== Os01g0974000 (ABC-type transport system-like) in Oryza sativa ==

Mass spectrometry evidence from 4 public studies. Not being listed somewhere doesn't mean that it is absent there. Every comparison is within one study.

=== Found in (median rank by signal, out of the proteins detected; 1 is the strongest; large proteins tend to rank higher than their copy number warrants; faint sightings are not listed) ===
* shoot  #2100 of 4300 (1 study)
* shoot (Oryza sativa with Rhizoctonia solani)  #2200 of 4300 (1 study)
* leaf  #2900 of 7500 (3 studies, 2700 to 4100)
* seed  #3100 of 6000 (1 study)